== Morpheyus, isoform A (mey) in Drosophila melanogaster [Q9V9X1] ==

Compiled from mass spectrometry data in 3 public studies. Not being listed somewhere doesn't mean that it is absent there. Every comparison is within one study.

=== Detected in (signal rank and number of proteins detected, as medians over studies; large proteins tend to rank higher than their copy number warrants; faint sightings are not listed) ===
flight muscle | no. 1400 of 2200 (1 study)

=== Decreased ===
indirect flight muscles of adult Drosophila melanogaster | salm knockdown vs wild type | 2.4-fold (n=2)

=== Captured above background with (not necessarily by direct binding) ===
anti-protein A pull-downs from cryo-milled Drosophila melanogaster embryos | NTAP-Ph pull-down vs mock pull-down | quantified only in NTAP-Ph (n=3)